**STK3 (Non-specific serine/threonine protein kinase) in Gallus gallus**

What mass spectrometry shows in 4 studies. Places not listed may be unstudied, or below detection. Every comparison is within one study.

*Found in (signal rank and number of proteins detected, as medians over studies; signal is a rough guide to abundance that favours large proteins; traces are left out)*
  bursa of Fabricius (Gallus gallus with Reticuloendotheliosis virus); #2400 of 5600 (1 study)
  brain; #2900 of 6300 (1 study)
  chondrogenic micromass culture; #3200 of 5900 (1 study)

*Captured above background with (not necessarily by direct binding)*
  anti-GFP pull-down of PCM1-GFP vs IgG control pull-down, in CEP152 knockout cells [pull-downs of centriolar satellites from sucrose gradient fractions of chicken CEP152 knockout DT40 cells expressing PCM1-GFP]: quantified only in anti-GFP PCM1 (n=3)